**Yersinia pestis YPO2563 – UPF0304 protein YPO2563/y1624/YP_2374**

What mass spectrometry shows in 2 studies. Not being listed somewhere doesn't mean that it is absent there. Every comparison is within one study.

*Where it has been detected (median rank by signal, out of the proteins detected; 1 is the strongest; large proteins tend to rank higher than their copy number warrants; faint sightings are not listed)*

  cultured cells	rank 380 of 1600 (1 study)
  flea proventriculus (Yersinia pestis with Xenopsylla cheopis)	rank 460 of 1300 (1 study)

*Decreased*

  hdfR deletion vs wild type, grown at 21 °C, in Yersinia pestis KIM10+ grown in LB broth at 21 °C to mid-exponential phase: 1.6× (n=5)
  hdfR deletion vs wild type, grown at 37 °C, in Yersinia pestis KIM10+ grown in LB broth at 37 °C to mid-exponential phase: 3.1× (n=5)